**AMY1B (Alpha-amylase 1B) in Homo sapiens [P0DTE7]**

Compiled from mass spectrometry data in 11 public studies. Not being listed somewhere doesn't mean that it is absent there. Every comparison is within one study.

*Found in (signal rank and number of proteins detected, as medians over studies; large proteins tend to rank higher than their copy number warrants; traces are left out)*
• dental plaque (microbial community with Homo sapiens); rank 5 of 2500 (1 study)
• municipal wastewater influent (microbial community with Homo sapiens); rank 67 of 9000 (1 study)
• pancreatic β-like cell spheroids; rank 210 of 2400 (1 study)
• tear fluid; rank 250 of 3000 (3 studies, 150 to 380)
• feces (microbial community with Homo sapiens); rank 280 of 3000 (1 study)
• alveoli; rank 390 of 1400 (1 study)
• epithelium overlying fibroblastic foci; rank 730 of 2500 (1 study)
• small airway; rank 930 of 2600 (1 study)
• fibroblastic foci; rank 1300 of 2700 (1 study)
• honeycomb cyst airway; rank 1800 of 3500 (1 study)

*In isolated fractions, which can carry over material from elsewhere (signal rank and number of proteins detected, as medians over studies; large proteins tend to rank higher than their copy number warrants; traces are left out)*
• H3255 cells, culture medium; rank 100 of 840 (1 study)
• bronchial epithelial cells, mucus; rank 880 of 4000 (1 study)
• nasal epithelial cells, mucus; rank 1000 of 4000 (1 study)

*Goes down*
• squamous cell carcinoma vs adenocarcinoma — early-stage non-small cell lung cancer tumours — 1.7-fold (n=32)
• large cell carcinoma vs adenocarcinoma — early-stage non-small cell lung cancer tumours — 1.5-fold (n=22)
• large cell neuroendocrine carcinoma vs adenocarcinoma — early-stage non-small cell lung cancer tumours — 1.7-fold (n=10)

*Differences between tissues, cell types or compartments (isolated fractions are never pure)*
• fibroblastic foci vs IPF alveoli — laser-capture microdissected formalin-fixed lung tissue from humans — 5-fold lower (n=12)